ISYNA1 Inositol-3-phosphate synthase 1, Equus caballus

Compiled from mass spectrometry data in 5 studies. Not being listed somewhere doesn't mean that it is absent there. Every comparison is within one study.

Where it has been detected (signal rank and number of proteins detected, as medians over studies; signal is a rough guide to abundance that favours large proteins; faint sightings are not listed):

superficial digital flexor tendon — rank 1400 of 4600 (1 study)
left atrium — rank 1200 of 3100 (3 studies, 940 to 2200)
common digital extensor tendon — rank 1400 of 3800 (1 study)
deep digital flexor tendon — rank 1500 of 3900 (1 study)
right atrium — rank 1600 of 3900 (2 studies, 1100 to 2100)
left ventricle — rank 1700 of 3600 (2 studies, 1100 to 2400)
right ventricle — rank 2200 of 4600 (1 study)
myofibroblasts — rank 2100 of 3200 (1 study)